Title: yjcZ, Uncharacterized protein YjcZ in Escherichia coli

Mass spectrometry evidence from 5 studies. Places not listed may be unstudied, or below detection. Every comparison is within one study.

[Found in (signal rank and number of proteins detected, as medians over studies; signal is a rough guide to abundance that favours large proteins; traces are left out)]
- cultured cells; no. 1200 of 2400 (5 studies, 760 to 1700)

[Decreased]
- tolC ybjP double deletion vs wild type, exponential phase [Escherichia coli BW25113 cells grown in Mueller Hinton broth, exponential phase]: quantified only in WT exponential (n=3)
- tolC ybjP double deletion vs wild type, stationary phase [Escherichia coli BW25113 cells grown in Mueller Hinton broth, stationary phase]: quantified only in WT stationary (n=3)
- tsp deletion vs wild type [Escherichia coli K-12 MG1655 cells in late stationary phase LB culture]: 5.9-fold (n=3)